SEO1 Probable transporter SEO1, Saccharomyces cerevisiae [P39709]

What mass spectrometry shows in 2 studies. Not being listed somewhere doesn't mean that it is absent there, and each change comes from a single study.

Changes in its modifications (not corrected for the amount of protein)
S588 phosphorylation (P39709): rapamycin for 1 h vs untreated, in npr1 deletion cells, in Saccharomyces cerevisiae cells grown in synthetic dextrose complete medium: 1.6× lower (n=3)
S588 phosphorylation (P39709): nitrogen starvation vs exponential growth, wild type, in Saccharomyces cerevisiae wild-type cells grown in synthetic dextrose complete medium: 39× higher (n=6)
S71 phosphorylation (P39709): nitrogen starvation vs exponential growth, wild type, in Saccharomyces cerevisiae wild-type cells grown in synthetic dextrose complete medium: 2.7× higher (n=6)
T586 phosphorylation (P39709): nitrogen starvation vs exponential growth, wild type, in Saccharomyces cerevisiae wild-type cells grown in synthetic dextrose complete medium: 3.8× higher (n=6)